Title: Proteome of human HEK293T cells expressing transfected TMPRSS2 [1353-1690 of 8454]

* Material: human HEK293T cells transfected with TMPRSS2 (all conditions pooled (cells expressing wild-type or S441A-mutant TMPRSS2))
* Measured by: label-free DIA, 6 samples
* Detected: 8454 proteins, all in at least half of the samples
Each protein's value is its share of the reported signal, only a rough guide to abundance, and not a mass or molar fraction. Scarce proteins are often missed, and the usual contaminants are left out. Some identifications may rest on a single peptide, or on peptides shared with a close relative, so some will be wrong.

* MECP2 Methyl-CpG-binding protein 2	130 ppm
* HSBP1 Heat shock factor-binding protein 1	130 ppm
* SMC2 Structural maintenance of chromosomes protein 2	130 ppm
* CSNK1E Casein kinase I isoform epsilon	130 ppm
* NGLY1 Peptide-N(4)-(N-acetyl-beta-glucosaminyl)asparagine amidase	130 ppm
* ATG3 Ubiquitin-like-conjugating enzyme ATG3	130 ppm
* ZC3H4 Zinc finger CCCH domain-containing protein 4	130 ppm
* UQCRB Cytochrome b-c1 complex subunit 7	130 ppm
* VPS25 Vacuolar protein-sorting-associated protein 25	130 ppm
* NCBP2 Nuclear cap-binding protein subunit 2	130 ppm
* DDAH1 N(G),N(G)-dimethylarginine dimethylaminohydrolase 1	130 ppm
* DDX23 Probable ATP-dependent RNA helicase DDX23	130 ppm
* HBS1L HBS1-like protein	130 ppm
* PAK1 Serine/threonine-protein kinase PAK 1	130 ppm
* LARP4 La-related protein 4	130 ppm
* LYSMD1 LysM and putative peptidoglycan-binding domain-containing protein 1	130 ppm
* TLE3 Transducin-like enhancer protein 3	130 ppm
* IDI1 Isopentenyl-diphosphate Delta-isomerase 1	130 ppm
* SMAD2 Mothers against decapentaplegic homolog 2	130 ppm
* SUMF2 Inactive C-alpha-formylglycine-generating enzyme 2	130 ppm
* ALDH9A1 4-trimethylaminobutyraldehyde dehydrogenase	130 ppm
* PYCR1 Pyrroline-5-carboxylate reductase 1, mitochondrial	130 ppm
* SART3 Spliceosome associated factor 3, U4/U6 recycling protein	130 ppm
* AKAP12 A-kinase anchor protein 12	130 ppm
* PDCD4 Programmed cell death protein 4	130 ppm
* PAK4 Serine/threonine-protein kinase PAK 4	130 ppm
* NT5C2 Cytosolic purine 5'-nucleotidase	130 ppm
* EPB41L2 Band 4.1-like protein 2	130 ppm
* CHAMP1 Chromosome alignment-maintaining phosphoprotein 1	130 ppm
* AMOT Angiomotin	130 ppm
* UBE2O (E3-independent) E2 ubiquitin-conjugating enzyme	130 ppm
* IVD Isovaleryl-CoA dehydrogenase, mitochondrial	130 ppm
* ABCF2 ATP-binding cassette sub-family F member 2	130 ppm
* NOP9 Nucleolar protein 9	130 ppm
* DDRGK1 DDRGK domain-containing protein 1	130 ppm
* HAGH Hydroxyacylglutathione hydrolase, mitochondrial	130 ppm
* ZPR1 Zinc finger protein ZPR1	130 ppm
* CD2BP2 CD2 antigen cytoplasmic tail-binding protein 2	130 ppm
* CTNNA1 Catenin alpha-1	130 ppm
* CUL2 Cullin-2	130 ppm
* NAA25 N-alpha-acetyltransferase 25, NatB auxiliary subunit	130 ppm
* RAD21 Double-strand-break repair protein rad21 homolog	130 ppm
* MRPL41 Large ribosomal subunit protein mL41	130 ppm
* COASY Bifunctional coenzyme A synthase	130 ppm
* DERPC Decreased expression in renal and prostate cancer protein	130 ppm
* CELF1 CUGBP Elav-like family member 1	130 ppm
* SUCLA2 Succinate--CoA ligase [ADP-forming] subunit beta, mitochondrial	130 ppm
* ILKAP Integrin-linked kinase-associated serine/threonine phosphatase 2C	130 ppm
* THOC1 THO complex subunit 1	130 ppm
* NCBP3 Nuclear cap-binding protein subunit 3	130 ppm
* YTHDC1 YTH domain-containing protein 1	130 ppm
* PRTFDC1 Phosphoribosyltransferase domain-containing protein 1	130 ppm
* PPP4R2 Serine/threonine-protein phosphatase 4 regulatory subunit 2	130 ppm
* MAPK3 Mitogen-activated protein kinase 3	130 ppm
* KPNA4 Importin subunit alpha-3	130 ppm
* RBFOX3/RBFOX2/RBFOX1 RNA binding protein fox-1 homolog 3	130 ppm
* KRR1 KRR1 small subunit processome component homolog	130 ppm
* MYCBP c-Myc-binding protein	130 ppm
* RBM8A RNA-binding protein 8A	130 ppm
* SEC61A1 Protein transport protein Sec61 subunit alpha isoform 1	130 ppm
* GYS1 Glycogen [starch] synthase, muscle	130 ppm
* VARS1 Valine--tRNA ligase	130 ppm
* NUP88 Nuclear pore complex protein Nup88	130 ppm
* PLAT Tissue-type plasminogen activator	130 ppm
* NCAPD3 Condensin-2 complex subunit D3	130 ppm
* LZTFL1 Leucine zipper transcription factor-like protein 1	130 ppm
* NDUFB5 NADH dehydrogenase [ubiquinone] 1 beta subcomplex subunit 5, mitochondrial	130 ppm
* IFT56 Intraflagellar transport protein 56	130 ppm
* NPM3 Nucleoplasmin-3	130 ppm
* WDR3 WD repeat-containing protein 3	130 ppm
* ALDH3A2 Aldehyde dehydrogenase family 3 member A2	130 ppm
* CSDE1 Cold shock domain-containing protein E1	130 ppm
* KPNA1 Importin subunit alpha-5	130 ppm
* IPO11 Importin-11	130 ppm
* VDAC3 Non-selective voltage-gated ion channel VDAC3	130 ppm
* NUP37 Nucleoporin Nup37	130 ppm
* AP1B1 AP-1 complex subunit beta-1	130 ppm
* AIP AH receptor-interacting protein	130 ppm
* ARL2 ADP-ribosylation factor-like protein 2	130 ppm
* MOCS2 Molybdopterin synthase catalytic subunit	130 ppm
* GALM Galactose mutarotase	130 ppm
* PAAF1 Proteasomal ATPase-associated factor 1	130 ppm
* SENP3 Sentrin-specific protease 3	120 ppm
* UFL1 E3 UFM1-protein ligase 1	120 ppm
* PARN Poly(A)-specific ribonuclease PARN	120 ppm
* IDH3G Isocitrate dehydrogenase [NAD] subunit gamma, mitochondrial	120 ppm
* ECI2 Enoyl-CoA delta isomerase 2	120 ppm
* MTHFS 5-formyltetrahydrofolate cyclo-ligase	120 ppm
* SGTA Small glutamine-rich tetratricopeptide repeat-containing protein alpha	120 ppm
* NOC2L Nucleolar complex protein 2 homolog	120 ppm
* RBM22 Pre-mRNA-splicing factor RBM22	120 ppm
* PLEC Plectin	120 ppm
* HAX1 HCLS1-associated protein X-1	120 ppm
* PPIG Peptidyl-prolyl cis-trans isomerase G	120 ppm
* PSMA4 Proteasome subunit alpha type-4	120 ppm
* GCLM Glutamate--cysteine ligase regulatory subunit	120 ppm
* TRMT61A tRNA (adenine(58)-N(1))-methyltransferase catalytic subunit TRMT61A	120 ppm
* DNAJC2 DnaJ homolog subfamily C member 2	120 ppm
* SESN2 Sestrin-2	120 ppm
* ATP6V0D1 V-type proton ATPase subunit d 1	120 ppm
* TXLNA Alpha-taxilin	120 ppm
* FTSJ3 pre-rRNA 2'-O-ribose RNA methyltransferase FTSJ3	120 ppm
* FUBP3 Far upstream element-binding protein 3	120 ppm
* PSMF1 Proteasome inhibitor PI31 subunit	120 ppm
* PRPF38B Pre-mRNA-splicing factor 38B	120 ppm
* CDC73 Parafibromin	120 ppm
* POLR2E DNA-directed RNA polymerases I, II, and III subunit RPABC1	120 ppm
* POLDIP3 Polymerase delta-interacting protein 3	120 ppm
* ECHDC1 Ethylmalonyl-CoA decarboxylase	120 ppm
* SLC25A22 Mitochondrial glutamate carrier 1	120 ppm
* MRPL44 Large ribosomal subunit protein mL44	120 ppm
* SH3GL2 Endophilin-A1	120 ppm
* PCBP3 Poly(rC)-binding protein 3	120 ppm
* PCYT1A Choline-phosphate cytidylyltransferase A	120 ppm
* NRAS GTPase NRas	120 ppm
* DCTN1 Dynactin subunit 1	120 ppm
* USP39 Ubiquitin carboxyl-terminal hydrolase 39	120 ppm
* ELOC Elongin-C	120 ppm
* ZNF644 Zinc finger protein 644	120 ppm
* TMX3 Protein disulfide-isomerase TMX3	120 ppm
* ZC3HAV1 Zinc finger CCCH-type antiviral protein 1	120 ppm
* CCDC47 PAT complex subunit CCDC47	120 ppm
* LYPLAL1 Lysophospholipase-like protein 1	120 ppm
* UBQLN4 Ubiquilin-4	120 ppm
* RHOC Rho-related GTP-binding protein RhoC	120 ppm
* HSPB1 Heat shock protein beta-1	120 ppm
* WRNIP1 ATPase WRNIP1	120 ppm
* H1-5 Histone H1.5	120 ppm
* DCAF13 DDB1- and CUL4-associated factor 13	120 ppm
* ABCB7 Iron-sulfur clusters transporter ABCB7, mitochondrial	120 ppm
* DHX38 Pre-mRNA-splicing factor ATP-dependent RNA helicase PRP16	120 ppm
* NCKAP1 Nck-associated protein 1	120 ppm
* SRSF11 Serine/arginine-rich splicing factor 11	120 ppm
* MOV10 Helicase MOV-10	120 ppm
* TSNAX Translin-associated protein X	120 ppm
* EIF2S3/EIF2S3B Eukaryotic translation initiation factor 2 subunit 3	120 ppm
* NUMA1 Nuclear mitotic apparatus protein 1	120 ppm
* DPY30 Protein dpy-30 homolog	120 ppm
* STAT1 Signal transducer and activator of transcription 1-alpha/beta	120 ppm
* PPID Peptidyl-prolyl cis-trans isomerase D	120 ppm
* RFC2 Replication factor C subunit 2	120 ppm
* PPP1R8 Nuclear inhibitor of protein phosphatase 1	120 ppm
* FEN1 Flap endonuclease 1	120 ppm
* WDR82 WD repeat-containing protein 82	120 ppm
* MRPL13 Large ribosomal subunit protein uL13m	120 ppm
* LARP7 La-related protein 7	120 ppm
* RRBP1 Ribosome-binding protein 1	120 ppm
* DDX41 Probable ATP-dependent RNA helicase DDX41	120 ppm
* LAMTOR3 Ragulator complex protein LAMTOR3	120 ppm
* BNIP1 Vesicle transport protein SEC20	120 ppm
* PMPCB Mitochondrial-processing peptidase subunit beta	120 ppm
* OXA1L Mitochondrial inner membrane protein OXA1L	120 ppm
* TWF2 Twinfilin-2	120 ppm
* KIN DNA/RNA-binding protein KIN17	120 ppm
* NDUFS5 NADH dehydrogenase [ubiquinone] iron-sulfur protein 5	120 ppm
* TPRKB EKC/KEOPS complex subunit TPRKB	120 ppm
* MRPS31 Small ribosomal subunit protein mS31	120 ppm
* OSBPL9 Oxysterol-binding protein-related protein 9	120 ppm
* RPS17 Small ribosomal subunit protein eS17	120 ppm
* YME1L1 ATP-dependent zinc metalloprotease YME1L1	120 ppm
* SCRN3 Secernin-3	120 ppm
* TTLL12 Tubulin--tyrosine ligase-like protein 12	120 ppm
* SLC25A12 Electrogenic aspartate/glutamate antiporter SLC25A12, mitochondrial	120 ppm
* RBM4 RNA-binding protein 4	120 ppm
* ATP1B3 Sodium/potassium-transporting ATPase subunit beta-3	120 ppm
* RPE Ribulose-phosphate 3-epimerase	120 ppm
* ATXN10 Ataxin-10	120 ppm
* SEPTIN11 Septin-11	120 ppm
* MTA1 Metastasis-associated protein MTA1	120 ppm
* CWF19L1 CWF19-like protein 1	120 ppm
* LRRFIP1 Leucine-rich repeat flightless-interacting protein 1	120 ppm
* UBE2L3 Ubiquitin-conjugating enzyme E2 L3	120 ppm
* SMARCC1 SWI/SNF complex subunit SMARCC1	120 ppm
* CDC5L Cell division cycle 5-like protein	120 ppm
* CSTF1 Cleavage stimulation factor subunit 1	120 ppm
* DSG2 Desmoglein-2	120 ppm
* HDLBP Vigilin	120 ppm
* ANK2 Ankyrin-2	120 ppm
* CDK9 Cyclin-dependent kinase 9	120 ppm
* UBA3 NEDD8-activating enzyme E1 catalytic subunit	120 ppm
* CDK2 Cyclin-dependent kinase 2	120 ppm
* VAMP7 Vesicle-associated membrane protein 7	120 ppm
* ACSL3 Fatty acid CoA ligase Acsl3	120 ppm
* ORC5 Origin recognition complex subunit 5	120 ppm
* WDR18 WD repeat-containing protein 18	120 ppm
* PRPF6 Pre-mRNA-processing factor 6	120 ppm
* PPP3R1 Calcineurin subunit B type 1	120 ppm
* NUDT3 Diphosphoinositol polyphosphate phosphohydrolase 1	120 ppm
* AKT1S1 Proline-rich AKT1 substrate 1	120 ppm
* TTC1 Tetratricopeptide repeat protein 1	120 ppm
* CENPC Centromere protein C	120 ppm
* LIMS1 LIM and senescent cell antigen-like-containing domain protein 1	120 ppm
* SH3GL1 Endophilin-A2	120 ppm
* TOR1A Torsin-1A	120 ppm
* NOVA1 RNA-binding protein Nova-1	120 ppm
* SLTM SAFB-like transcription modulator	120 ppm
* ANAPC7 Anaphase-promoting complex subunit 7	120 ppm
* MPP1 55 kDa erythrocyte membrane protein	110 ppm
* BMS1 Ribosome biogenesis protein BMS1 homolog	110 ppm
* LCMT1 Leucine carboxyl methyltransferase 1	110 ppm
* RTF2 Replication termination factor 2	110 ppm
* ACAD9 Complex I assembly factor ACAD9, mitochondrial	110 ppm
* ZNF326 DBIRD complex subunit ZNF326	110 ppm
* MRPL4 Large ribosomal subunit protein uL4m	110 ppm
* ROCK1 Rho-associated protein kinase 1	110 ppm
* ADI1 Acireductone dioxygenase	110 ppm
* ATP6AP1 V-type proton ATPase subunit S1	110 ppm
* CCDC22 Coiled-coil domain-containing protein 22	110 ppm
* RMDN1 Regulator of microtubule dynamics protein 1	110 ppm
* CENPV Centromere protein V	110 ppm
* H1-3 Histone H1.3	110 ppm
* SMARCA5 SWI/SNF-related matrix-associated actin-dependent regulator of chromatin subfamily A member 5	110 ppm
* PTGFRN Prostaglandin F2 receptor negative regulator	110 ppm
* XRCC1 DNA repair protein XRCC1	110 ppm
* FUCA1 Tissue alpha-L-fucosidase	110 ppm
* CTBP2 C-terminal-binding protein 2	110 ppm
* RBBP6 E3 ubiquitin-protein ligase RBBP6	110 ppm
* NCAPG2 Condensin-2 complex subunit G2	110 ppm
* CDK11B Cyclin-dependent kinase 11B	110 ppm
* CEP170 Centrosomal protein of 170 kDa	110 ppm
* GTF3C4 General transcription factor 3C polypeptide 4	110 ppm
* ACO1 Cytoplasmic aconitate hydratase	110 ppm
* ELP3 Elongator complex protein 3	110 ppm
* PAFAH1B3 Platelet-activating factor acetylhydrolase IB subunit alpha1	110 ppm
* RIOX2 Ribosomal oxygenase 2	110 ppm
* TATDN1 Deoxyribonuclease TATDN1	110 ppm
* PPA2 Inorganic pyrophosphatase 2, mitochondrial	110 ppm
* PPP3CA Protein phosphatase 3 catalytic subunit alpha	110 ppm
* FLOT2 Flotillin-2	110 ppm
* PTCD1 Pentatricopeptide repeat-containing protein 1, mitochondrial	110 ppm
* ACACA Acetyl-CoA carboxylase 1	110 ppm
* ASPH Aspartyl/asparaginyl beta-hydroxylase	110 ppm
* TELO2 Telomere length regulation protein TEL2 homolog	110 ppm
* NRF1 Nuclear respiratory factor 1	110 ppm
* NUDT5 ADP-sugar pyrophosphatase	110 ppm
* DYNC1LI2 Cytoplasmic dynein 1 light intermediate chain 2	110 ppm
* MRPL43 Large ribosomal subunit protein mL43	110 ppm
* GFUS GDP-L-fucose synthase	110 ppm
* COL12A1 Collagen alpha-1(XII) chain	110 ppm
* TOR1AIP1 Torsin-1A-interacting protein 1	110 ppm
* USP48 Ubiquitin carboxyl-terminal hydrolase 48	110 ppm
* SCRIB Protein scribble homolog	110 ppm
* ERCC4 DNA repair endonuclease XPF	110 ppm
* OVCA2 Esterase OVCA2	110 ppm
* COPG2 Coatomer subunit gamma-2	110 ppm
* POP1 Ribonucleases P/MRP protein subunit POP1	110 ppm
* ATP6V0A1 V-type proton ATPase 116 kDa subunit a 1	110 ppm
* BCL2L13 Bcl-2-like protein 13	110 ppm
* MTDH Protein LYRIC	110 ppm
* AK3 GTP:AMP phosphotransferase AK3, mitochondrial	110 ppm
* NKAP NF-kappa-B-activating protein	110 ppm
* VAC14 Protein VAC14 homolog	110 ppm
* TUBGCP2 Gamma-tubulin complex component 2	110 ppm
* MOSPD2 Motile sperm domain-containing protein 2	110 ppm
* SUPT5H Transcription elongation factor SPT5	110 ppm
* EXOSC9 Exosome complex component RRP45	110 ppm
* FSCN1 Fascin	110 ppm
* SRRM1 Serine/arginine repetitive matrix protein 1	110 ppm
* HINT1 Adenosine 5'-monophosphoramidase HINT1	110 ppm
* PRPF39 Pre-mRNA-processing factor 39	110 ppm
* NLN Neurolysin, mitochondrial	110 ppm
* RAB5A Ras-related protein Rab-5A	110 ppm
* PDF Peptide deformylase, mitochondrial	110 ppm
* CCDC51 Mitochondrial potassium channel	110 ppm
* ARL6IP4 ADP-ribosylation factor-like protein 6-interacting protein 4	110 ppm
* COPS4 COP9 signalosome complex subunit 4	110 ppm
* PEF1 Peflin	110 ppm
* SRRT Serrate RNA effector molecule homolog	110 ppm
* CLTB Clathrin light chain B	110 ppm
* GMPR2 GMP reductase 2	110 ppm
* ARAP1 Arf-GAP with Rho-GAP domain, ANK repeat and PH domain-containing protein 1	110 ppm
* MRPL22 Large ribosomal subunit protein uL22m	110 ppm
* PREP Prolyl endopeptidase	110 ppm
* CPSF2 Cleavage and polyadenylation specificity factor subunit 2	110 ppm
* BCS1L Mitochondrial chaperone BCS1	110 ppm
* TBC1D13 TBC1 domain family member 13	110 ppm
* NCLN BOS complex subunit NCLN	110 ppm
* BAG6 Large proline-rich protein BAG6	110 ppm
* GGH Gamma-glutamyl hydrolase	110 ppm
* DLST Dihydrolipoyllysine-residue succinyltransferase component of 2-oxoglutarate dehydrogenase complex, mitochondrial	110 ppm
* GADD45GIP1 Large ribosomal subunit protein mL64	110 ppm
* DNMT1 DNA (cytosine-5)-methyltransferase 1	110 ppm
* EIF2B4 Translation initiation factor eIF2B subunit delta	110 ppm
* CNOT9 CCR4-NOT transcription complex subunit 9	110 ppm
* POGZ Pogo transposable element with ZNF domain	110 ppm
* CAPN1 Calpain-1 catalytic subunit	110 ppm
* PDPR Pyruvate dehydrogenase phosphatase regulatory subunit, mitochondrial	110 ppm
* SPC25 Kinetochore protein Spc25	110 ppm
* PFDN1 Prefoldin subunit 1	110 ppm
* PTMS Parathymosin	110 ppm
* ATPAF1 ATP synthase mitochondrial F1 complex assembly factor 1	110 ppm
* CNOT1 CCR4-NOT transcription complex subunit 1	110 ppm
* MRPS35 Small ribosomal subunit protein mS35	110 ppm
* RBM10 RNA-binding protein 10	110 ppm
* PPM1F Protein phosphatase 1F	110 ppm
* TSEN34 tRNA-splicing endonuclease subunit Sen34	110 ppm
* EIF4G3 Eukaryotic translation initiation factor 4 gamma 3	110 ppm
* MRPS25 Small ribosomal subunit protein mS25	110 ppm
* U2AF2 Splicing factor U2AF 65 kDa subunit	110 ppm
* NOM1 Nucleolar MIF4G domain-containing protein 1	110 ppm
* AURKB Aurora kinase B	110 ppm
* MARCHF5 E3 ubiquitin-protein ligase MARCHF5	110 ppm
* RPL35A Large ribosomal subunit protein eL33	100 ppm
* MYL6B Myosin light chain 6B	100 ppm
* MRPL52 Large ribosomal subunit protein mL52	100 ppm
* UGDH UDP-glucose 6-dehydrogenase	100 ppm
* GTF3C3 General transcription factor 3C polypeptide 3	100 ppm
* YLPM1 YLP motif-containing protein 1	100 ppm
* DHX57 Putative ATP-dependent RNA helicase DHX57	100 ppm
* PGP Glycerol-3-phosphate phosphatase	100 ppm
* UBXN1 UBX domain-containing protein 1	100 ppm
* UBLCP1 Ubiquitin-like domain-containing CTD phosphatase 1	100 ppm
* BUD31 Protein BUD31 homolog	100 ppm
* KNTC1 Kinetochore-associated protein 1	100 ppm
* CAMK2D Calcium/calmodulin-dependent protein kinase type II subunit delta	100 ppm
* MRPL2 Large ribosomal subunit protein uL2m	100 ppm
* NIPSNAP1 Protein NipSnap homolog 1	100 ppm
* CEBPZ CCAAT/enhancer-binding protein zeta	100 ppm
* ERI3 ERI1 exoribonuclease 3	100 ppm
* PAK1IP1 p21-activated protein kinase-interacting protein 1	100 ppm
* SKIC3 Superkiller complex protein 3	100 ppm
* UCHL3 Ubiquitin carboxyl-terminal hydrolase isozyme L3	100 ppm
* RPL3 Large ribosomal subunit protein uL3	100 ppm
* CENPB Major centromere autoantigen B	100 ppm
* DUSP3 Dual specificity protein phosphatase 3	100 ppm
* PPCS Phosphopantothenate--cysteine ligase	100 ppm
* INPP1 Inositol polyphosphate 1-phosphatase	100 ppm
* CTNNB1 Catenin beta-1	100 ppm
* PUS7 Pseudouridylate synthase 7 homolog	100 ppm
* C11orf68 UPF0696 protein C11orf68	100 ppm
* LIG3 DNA ligase 3	100 ppm
* RBM12B RNA-binding protein 12B	100 ppm
* TACC3 Transforming acidic coiled-coil-containing protein 3	100 ppm
* ISY1 Pre-mRNA-splicing factor ISY1 homolog	100 ppm
* SPDL1 Protein Spindly	100 ppm
* ZNF512 Zinc finger protein 512	100 ppm
* PAIP1 Polyadenylate-binding protein-interacting protein 1	100 ppm
* PRIM2 DNA primase large subunit	100 ppm